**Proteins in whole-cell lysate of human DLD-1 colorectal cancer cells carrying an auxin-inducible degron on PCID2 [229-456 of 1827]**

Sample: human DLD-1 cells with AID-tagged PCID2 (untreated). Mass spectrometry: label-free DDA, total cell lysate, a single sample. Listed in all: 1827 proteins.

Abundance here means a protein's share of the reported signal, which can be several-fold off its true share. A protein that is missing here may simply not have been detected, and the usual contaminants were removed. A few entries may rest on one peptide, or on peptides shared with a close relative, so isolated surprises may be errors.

| rank | symbol | protein id | protein name | amount (%) |
| --- | --- | --- | --- | --- |
| 229 | MACROH2A1 | O75367 | Core histone macro-H2A.1 | 0.094 |
| 230 | ATP1A1 | P05023 | Sodium/potassium-transporting ATPase subunit alpha-1 | 0.094 |
| 231 | PSMC4 | P43686 | 26S proteasome regulatory subunit 6B | 0.093 |
| 232 | PPP2R1A | P30153 | Serine/threonine-protein phosphatase 2A 65 kDa regulatory subunit A alpha isoform | 0.093 |
| 233 | SEPTIN9 | Q9UHD8 | Septin-9 | 0.093 |
| 234 | PSMC6 | P62333 | 26S proteasome regulatory subunit 10B | 0.092 |
| 235 | RPS21 | P63220 | Small ribosomal subunit protein eS21 | 0.092 |
| 236 | RPL27A | P46776 | Large ribosomal subunit protein uL15 | 0.091 |
| 237 | LMNB2 | Q03252 | Lamin-B2 | 0.091 |
| 238 | DHX15 | O43143 | ATP-dependent RNA helicase DHX15 | 0.091 |
| 239 | RPL17 | P18621 | Large ribosomal subunit protein uL22 | 0.09 |
| 240 | IPO7 | O95373 | Importin-7 | 0.089 |
| 241 | SND1 | Q7KZF4 | Staphylococcal nuclease domain-containing protein 1 | 0.088 |
| 242 | RPN2 | P04844 | Dolichyl-diphosphooligosaccharide--protein glycosyltransferase subunit 2 | 0.088 |
| 243 | RPS10 | P46783 | Small ribosomal subunit protein eS10 | 0.088 |
| 244 | RPL30 | P62888 | Large ribosomal subunit protein eL30 | 0.087 |
| 245 | DDX17 | Q92841 | Probable ATP-dependent RNA helicase DDX17 | 0.087 |
| 246 | HMGB2 | P26583 | High mobility group protein B2 | 0.086 |
| 247 | IMMT | Q16891 | MICOS complex subunit MIC60 | 0.086 |
| 248 | TARS1 | P26639 | Threonine--tRNA ligase 1, cytoplasmic | 0.086 |
| 249 | YWHAQ | P27348 | 14-3-3 protein theta | 0.086 |
| 250 | RPL23A | P62750 | Large ribosomal subunit protein uL23 | 0.085 |
| 251 | ACTR3 | P61158 | Actin-related protein 3 | 0.085 |
| 252 | RUVBL2 | Q9Y230 | RuvB-like 2 | 0.085 |
| 253 | SF3B1 | O75533 | Splicing factor 3B subunit 1 | 0.084 |
| 254 | MCM3 | P25205 | DNA replication licensing factor MCM3 | 0.084 |
| 255 | FABP5 | Q01469 | Fatty acid-binding protein 5 | 0.084 |
| 256 | SERPINH1 | P50454 | Serpin H1 | 0.084 |
| 257 | RPS14 | P62263 | Small ribosomal subunit protein uS11 | 0.084 |
| 258 | GOT2 | P00505 | Aspartate aminotransferase, mitochondrial | 0.084 |
| 259 | PSMC3 | P17980 | 26S proteasome regulatory subunit 6A | 0.084 |
| 260 | HADHA | P40939 | Trifunctional enzyme subunit alpha, mitochondrial | 0.084 |
| 261 | CAPZB | P47756 | F-actin-capping protein subunit beta | 0.083 |
| 262 | MCM6 | Q14566 | DNA replication licensing factor MCM6 | 0.083 |
| 263 | RPL19 | P84098 | Large ribosomal subunit protein eL19 | 0.082 |
| 264 | CTNNB1 | P35222 | Catenin beta-1 | 0.082 |
| 265 | CTNNA1 | P35221 | Catenin alpha-1 | 0.082 |
| 266 | EIF2S1 | P05198 | Eukaryotic translation initiation factor 2 subunit 1 | 0.082 |
| 267 | BSG | P35613 | Basigin | 0.081 |
| 268 | ALDH18A1 | P54886 | Delta-1-pyrroline-5-carboxylate synthase | 0.081 |
| 269 | RTCB | Q9Y3I0 | RNA-splicing ligase RtcB homolog | 0.081 |
| 270 | MYOF | Q9NZM1 | Myoferlin | 0.081 |
| 271 | ANP32A | P39687 | Acidic leucine-rich nuclear phosphoprotein 32 family member A | 0.08 |
| 272 | SEPTIN2 | Q15019 | Septin-2 | 0.08 |
| 273 | EEF1B2 | P24534 | Elongation factor 1-beta | 0.08 |
| 274 | RPS25 | P62851 | Small ribosomal subunit protein eS25 | 0.08 |
| 275 | SSB | P05455 | Lupus La protein | 0.08 |
| 276 | MCM2 | P49736 | DNA replication licensing factor MCM2 | 0.08 |
| 277 | EPS8L2 | Q9H6S3 | Epidermal growth factor receptor kinase substrate 8-like protein 2 | 0.079 |
| 278 | HNRNPA0 | Q13151 | Heterogeneous nuclear ribonucleoprotein A0 | 0.079 |
| 279 | G3BP1 | Q13283 | Ras GTPase-activating protein-binding protein 1 | 0.079 |
| 280 | RPL10 | P27635 | Large ribosomal subunit protein uL16 | 0.078 |
| 281 | PSMA5 | P28066 | Proteasome subunit alpha type-5 | 0.078 |
| 282 | PDCD6IP | Q8WUM4 | Programmed cell death 6-interacting protein | 0.078 |
| 283 | S100A10 | P60903 | Protein S100-A10 | 0.078 |
| 284 | MCM4 | P33991 | DNA replication licensing factor MCM4 | 0.078 |
| 285 | MYL6 | P60660 | Myosin light polypeptide 6 | 0.077 |
| 286 | GCN1 | Q92616 | Stalled ribosome sensor GCN1 | 0.077 |
| 287 | RPL28 | P46779 | Large ribosomal subunit protein eL28 | 0.077 |
| 288 | RAB7A | P51149 | Ras-related protein Rab-7a | 0.077 |
| 289 | RPL32 | P62910 | Large ribosomal subunit protein eL32 | 0.076 |
| 290 | SUPT16H | Q9Y5B9 | FACT complex subunit SPT16 | 0.076 |
| 291 | ACAT1 | P24752 | Acetyl-CoA acetyltransferase, mitochondrial | 0.076 |
| 292 | ACAA2 | P42765 | 3-ketoacyl-CoA thiolase, mitochondrial | 0.076 |
| 293 | CAPZA1 | P52907 | F-actin-capping protein subunit alpha-1 | 0.076 |
| 294 | TPT1 | P13693 | Translationally-controlled tumor protein | 0.075 |
| 295 | HSD17B10 | Q99714 | 3-hydroxyacyl-CoA dehydrogenase type-2 | 0.075 |
| 296 | DDOST | P39656 | Dolichyl-diphosphooligosaccharide--protein glycosyltransferase 48 kDa subunit | 0.075 |
| 297 | DDB1 | Q16531 | DNA damage-binding protein 1 | 0.075 |
| 298 | KPNA2 | P52292 | Importin subunit alpha-1 | 0.075 |
| 299 | EFTUD2 | Q15029 | 116 kDa U5 small nuclear ribonucleoprotein component | 0.075 |
| 300 | APEX1 | P27695 | DNA repair nuclease/redox regulator APEX1 | 0.075 |
| 301 | RPL18A | Q02543 | Large ribosomal subunit protein eL20 | 0.075 |
| 302 | FKBP4 | Q02790 | Peptidyl-prolyl cis-trans isomerase FKBP4 | 0.074 |
| 303 | PSMC5 | P62195 | 26S proteasome regulatory subunit 8 | 0.074 |
| 304 | CALU | O43852 | Calumenin | 0.073 |
| 305 | YWHAB | P31946 | 14-3-3 protein beta/alpha | 0.073 |
| 306 | RPL27 | P61353 | Large ribosomal subunit protein eL27 | 0.073 |
| 307 | CORO1C | Q9ULV4 | Coronin-1C | 0.072 |
| 308 | GDI2 | P50395 | Rab GDP dissociation inhibitor beta | 0.072 |
| 309 | CBX3 | Q13185 | Chromobox protein homolog 3 | 0.072 |
| 310 | GFPT1 | Q06210 | Glutamine--fructose-6-phosphate aminotransferase [isomerizing] 1 | 0.071 |
| 311 | NARS1 | O43776 | Asparagine--tRNA ligase, cytoplasmic | 0.071 |
| 312 | RUVBL1 | Q9Y265 | RuvB-like 1 | 0.07 |
| 313 | LAP3 | P28838 | Cytosol aminopeptidase | 0.07 |
| 314 | RPL24 | P83731 | Large ribosomal subunit protein eL24 | 0.07 |
| 315 | ETFA | P13804 | Electron transfer flavoprotein subunit alpha, mitochondrial | 0.07 |
| 316 | RSL1D1 | O76021 | Ribosomal L1 domain-containing protein 1 | 0.07 |
| 317 | SF3B3 | Q15393 | Splicing factor 3B subunit 3 | 0.069 |
| 318 | HNRNPDL | O14979 | Heterogeneous nuclear ribonucleoprotein D-like | 0.069 |
| 319 | COPA | P53621 | Coatomer subunit alpha | 0.069 |
| 320 | QARS1 | P47897 | Glutamine--tRNA ligase | 0.069 |
| 321 | SNRPD2 | P62316 | Small nuclear ribonucleoprotein Sm D2 | 0.069 |
| 322 | PSMC2 | P35998 | 26S proteasome regulatory subunit 7 | 0.068 |
| 323 | CAPN1 | P07384 | Calpain-1 catalytic subunit | 0.068 |
| 324 | PUF60 | Q9UHX1 | Poly(U)-binding-splicing factor PUF60 | 0.067 |
| 325 | EIF3I | Q13347 | Eukaryotic translation initiation factor 3 subunit I | 0.067 |
| 326 | NME1 | P15531 | Nucleoside diphosphate kinase A | 0.067 |
| 327 | WARS1 | P23381 | Tryptophan--tRNA ligase, cytoplasmic | 0.067 |
| 328 | TUBB4B | P68371 | Tubulin beta-4B chain | 0.067 |
| 329 | DARS1 | P14868 | Aspartate--tRNA ligase, cytoplasmic | 0.067 |
| 330 | EIF6 | P56537 | Eukaryotic translation initiation factor 6 | 0.066 |
| 331 | SRSF7 | Q16629 | Serine/arginine-rich splicing factor 7 | 0.066 |
| 332 | LASP1 | Q14847 | LIM and SH3 domain protein 1 | 0.066 |
| 333 | RPLP0 | P05388 | Large ribosomal subunit protein uL10 | 0.066 |
| 334 | PSMA4 | P25789 | Proteasome subunit alpha type-4 | 0.066 |
| 335 | HNRNPH3 | P31942 | Heterogeneous nuclear ribonucleoprotein H3 | 0.065 |
| 336 | CCAR2 | Q8N163 | Cell cycle and apoptosis regulator protein 2 | 0.065 |
| 337 | RANBP1 | P43487 | Ran-specific GTPase-activating protein | 0.065 |
| 338 | ACTR2 | P61160 | Actin-related protein 2 | 0.065 |
| 339 | PSMD2 | Q13200 | 26S proteasome non-ATPase regulatory subunit 2 | 0.065 |
| 340 | SYNCRIP | O60506 | Heterogeneous nuclear ribonucleoprotein Q | 0.065 |
| 341 | RPL23 | P62829 | Large ribosomal subunit protein uL14 | 0.065 |
| 342 | LRRC59 | Q96AG4 | Leucine-rich repeat-containing protein 59 | 0.065 |
| 343 | HNRNPD | Q14103 | Heterogeneous nuclear ribonucleoprotein D0 | 0.065 |
| 344 | RCC2 | Q9P258 | Protein RCC2 | 0.064 |
| 345 | MARS1 | P56192 | Methionine--tRNA ligase, cytoplasmic | 0.064 |
| 346 | MCM5 | P33992 | DNA replication licensing factor MCM5 | 0.064 |
| 347 | HNRNPUL2 | Q1KMD3 | Heterogeneous nuclear ribonucleoprotein U-like protein 2 | 0.064 |
| 348 | PPL | O60437 | Periplakin | 0.063 |
| 349 | NAP1L4 | Q99733 | Nucleosome assembly protein 1-like 4 | 0.063 |
| 350 | HSD17B4 | P51659 | Peroxisomal multifunctional enzyme type 2 | 0.062 |
| 351 | ELAVL1 | Q15717 | ELAV-like protein 1 | 0.062 |
| 352 | ETFB | P38117 | Electron transfer flavoprotein subunit beta | 0.062 |
| 353 | FBL | P22087 | rRNA 2'-O-methyltransferase fibrillarin | 0.061 |
| 354 | TRA2B | P62995 | Transformer-2 protein homolog beta | 0.061 |
| 355 | FAT1 | Q14517 | Protocadherin Fat 1 | 0.061 |
| 356 | PSMA2 | P25787 | Proteasome subunit alpha type-2 | 0.061 |
| 357 | RPL22 | P35268 | Large ribosomal subunit protein eL22 | 0.061 |
| 358 | CAPNS1 | P04632 | Calpain small subunit 1 | 0.061 |
| 359 | CDC42 | P60953 | Cell division control protein 42 homolog | 0.06 |
| 360 | SNU13 | P55769 | NHP2-like protein 1 | 0.06 |
| 361 | PDLIM1 | O00151 | PDZ and LIM domain protein 1 | 0.06 |
| 362 | PRPF8 | Q6P2Q9 | Pre-mRNA-processing-splicing factor 8 | 0.06 |
| 363 | RPL31 | P62899 | Large ribosomal subunit protein eL31 | 0.06 |
| 364 | GLUD1 | P00367 | Glutamate dehydrogenase 1, mitochondrial | 0.059 |
| 365 | DSG2 | Q14126 | Desmoglein-2 | 0.059 |
| 366 | HDLBP | Q00341 | Vigilin | 0.059 |
| 367 | ITGB4 | P16144 | Integrin beta-4 | 0.059 |
| 368 | CNDP2 | Q96KP4 | Cytosolic non-specific dipeptidase | 0.059 |
| 369 | FH | P07954 | Fumarate hydratase, mitochondrial | 0.059 |
| 370 | RPS24 | P62847 | Small ribosomal subunit protein eS24 | 0.058 |
| 371 | TARDBP | Q13148 | TAR DNA-binding protein 43 | 0.058 |
| 372 | CDC37 | Q16543 | Hsp90 co-chaperone Cdc37 | 0.058 |
| 373 | RANGAP1 | P46060 | Ran GTPase-activating protein 1 | 0.058 |
| 374 | KARS1 | Q15046 | Lysine--tRNA ligase | 0.057 |
| 375 | PSMA3 | P25788 | Proteasome subunit alpha type-3 | 0.057 |
| 376 | ESYT1 | Q9BSJ8 | Extended synaptotagmin-1 | 0.056 |
| 377 | PSMB6 | P28072 | Proteasome subunit beta type-6 | 0.056 |
| 378 | RNH1 | P13489 | Ribonuclease inhibitor | 0.056 |
| 379 | SRRM2 | Q9UQ35 | Serine/arginine repetitive matrix protein 2 | 0.056 |
| 380 | PSMB1 | P20618 | Proteasome subunit beta type-1 | 0.056 |
| 381 | TMPO | ENSG00000120802 | c("Lamina-associated polypeptide 2, isoforms beta/gamma | 0.056 |
| 382 | DDX21 | Q9NR30 | Nucleolar RNA helicase 2 | 0.055 |
| 383 | TNPO1 | Q92973 | Transportin-1 | 0.055 |
| 384 | SRRT | Q9BXP5 | Serrate RNA effector molecule homolog | 0.055 |
| 385 | YBX1 | P67809 | Y-box-binding protein 1 | 0.055 |
| 386 | AHSA1 | O95433 | Activator of 90 kDa heat shock protein ATPase homolog 1 | 0.054 |
| 387 | KHDRBS1 | Q07666 | KH domain-containing, RNA-binding, signal transduction-associated protein 1 | 0.054 |
| 388 | THRAP3 | Q9Y2W1 | Thyroid hormone receptor-associated protein 3 | 0.054 |
| 389 | CTTN | Q14247 | Src substrate cortactin | 0.054 |
| 390 | ATP2A2 | P16615 | Sarcoplasmic/endoplasmic reticulum calcium ATPase 2 | 0.053 |
| 391 | ARPC1B | O15143 | Actin-related protein 2/3 complex subunit 1B | 0.053 |
| 392 | NOLC1 | Q14978 | Nucleolar and coiled-body phosphoprotein 1 | 0.053 |
| 393 | RPL29 | P47914 | Large ribosomal subunit protein eL29 | 0.053 |
| 394 | RPL14 | P50914 | Large ribosomal subunit protein eL14 | 0.052 |
| 395 | MYO1C | O00159 | Unconventional myosin-Ic | 0.052 |
| 396 | RPS15 | P62841 | Small ribosomal subunit protein uS19 | 0.052 |
| 397 | FUBP1 | Q96AE4 | Far upstream element-binding protein 1 | 0.051 |
| 398 | ITGB1 | P05556 | Integrin beta-1 | 0.051 |
| 399 | EIF3B | P55884 | Eukaryotic translation initiation factor 3 subunit B | 0.051 |
| 400 | PSMD7 | P51665 | 26S proteasome non-ATPase regulatory subunit 7 | 0.051 |
| 401 | RBM14 | Q96PK6 | RNA-binding protein 14 | 0.05 |
| 402 | ACO2 | Q99798 | Aconitate hydratase, mitochondrial | 0.05 |
| 403 | RAB1A | P62820 | Ras-related protein Rab-1A | 0.05 |
| 404 | EIF3F | O00303 | Eukaryotic translation initiation factor 3 subunit F | 0.05 |
| 405 | USO1 | O60763 | General vesicular transport factor p115 | 0.05 |
| 406 | SLC1A5 | Q15758 | Neutral amino acid transporter B(0) | 0.049 |
| 407 | BANF1 | O75531 | Barrier-to-autointegration factor | 0.049 |
| 408 | H1-4 | P10412 | Histone H1.4 | 0.049 |
| 409 | PNPT1 | Q8TCS8 | Polyribonucleotide nucleotidyltransferase 1, mitochondrial | 0.049 |
| 410 | ADAR | P55265 | Double-stranded RNA-specific adenosine deaminase | 0.049 |
| 411 | MISP | Q8IVT2 | Mitotic interactor and substrate of PLK1 | 0.049 |
| 412 | ASNS | P08243 | Asparagine synthetase [glutamine-hydrolyzing] | 0.049 |
| 413 | TPP2 | P29144 | Tripeptidyl-peptidase 2 | 0.049 |
| 414 | HMGN2 | P05204 | Non-histone chromosomal protein HMG-17 | 0.049 |
| 415 | USP5 | P45974 | Ubiquitin carboxyl-terminal hydrolase 5 | 0.049 |
| 416 | EIF5B | O60841 | Eukaryotic translation initiation factor 5B | 0.049 |
| 417 | C1QBP | Q07021 | Complement component 1 Q subcomponent-binding protein, mitochondrial | 0.048 |
| 418 | SMC2 | O95347 | Structural maintenance of chromosomes protein 2 | 0.048 |
| 419 | USP14 | P54578 | Ubiquitin carboxyl-terminal hydrolase 14 | 0.048 |
| 420 | MAPRE1 | Q15691 | Microtubule-associated protein RP/EB family member 1 | 0.048 |
| 421 | GNB1 | P62873 | Guanine nucleotide-binding protein G(I)/G(S)/G(T) subunit beta-1 | 0.047 |
| 422 | CNN2 | Q99439 | Calponin-2 | 0.047 |
| 423 | PSMD3 | O43242 | 26S proteasome non-ATPase regulatory subunit 3 | 0.047 |
| 424 | SF3A1 | Q15459 | Splicing factor 3A subunit 1 | 0.047 |
| 425 | SRP9 | P49458 | Signal recognition particle 9 kDa protein | 0.047 |
| 426 | VAPA | Q9P0L0 | Vesicle-associated membrane protein-associated protein A | 0.047 |
| 427 | EIF3H | O15372 | Eukaryotic translation initiation factor 3 subunit H | 0.046 |
| 428 | RTRAF | Q9Y224 | RNA transcription, translation and transport factor protein | 0.046 |
| 429 | RCN1 | Q15293 | Reticulocalbin-1 | 0.046 |
| 430 | RPS23 | P62266 | Small ribosomal subunit protein uS12 | 0.046 |
| 431 | SF1 | Q15637 | Splicing factor 1 | 0.046 |
| 432 | FUS | P35637 | RNA-binding protein FUS | 0.046 |
| 433 | SSBP1 | Q04837 | Single-stranded DNA-binding protein, mitochondrial | 0.046 |
| 434 | STRAP | Q9Y3F4 | Serine-threonine kinase receptor-associated protein | 0.046 |
| 435 | PKP3 | Q9Y446 | Plakophilin-3 | 0.046 |
| 436 | EIF2S2 | P20042 | Eukaryotic translation initiation factor 2 subunit 2 | 0.046 |
| 437 | PDLIM5 | Q96HC4 | PDZ and LIM domain protein 5 | 0.046 |
| 438 | SUB1 | P53999 | Activated RNA polymerase II transcriptional coactivator p15 | 0.046 |
| 439 | SEPTIN7 | Q16181 | Septin-7 | 0.045 |
| 440 | RBBP7 | Q16576 | Histone-binding protein RBBP7 | 0.045 |
| 441 | FARSB | Q9NSD9 | Phenylalanine--tRNA ligase beta subunit | 0.044 |
| 442 | SLC12A2 | P55011 | Solute carrier family 12 member 2 | 0.044 |
| 443 | XRN2 | Q9H0D6 | 5'-3' exoribonuclease 2 | 0.044 |
| 444 | HUWE1 | Q7Z6Z7 | E3 ubiquitin-protein ligase HUWE1 | 0.043 |
| 445 | AP2B1 | P63010 | AP-2 complex subunit beta | 0.042 |
| 446 | UPF1 | Q92900 | Regulator of nonsense transcripts 1 | 0.042 |
| 447 | EIF4B | P23588 | Eukaryotic translation initiation factor 4B | 0.042 |
| 448 | DNAJA1 | P31689 | DnaJ homolog subfamily A member 1 | 0.042 |
| 449 | SRSF6 | Q13247 | Serine/arginine-rich splicing factor 6 | 0.042 |
| 450 | PPID | Q08752 | Peptidyl-prolyl cis-trans isomerase D | 0.041 |
| 451 | PPIF | P30405 | Peptidyl-prolyl cis-trans isomerase F, mitochondrial | 0.041 |
| 452 | RPS28 | P62857 | Small ribosomal subunit protein eS28 | 0.041 |
| 453 | EIF4G1 | Q04637 | Eukaryotic translation initiation factor 4 gamma 1 | 0.041 |
| 454 | CAPRIN1 | Q14444 | Caprin-1 | 0.041 |
| 455 | H1-2 | P16403 | Histone H1.2 | 0.041 |
| 456 | TUBA1C | Q9BQE3 | Tubulin alpha-1C chain | 0.041 |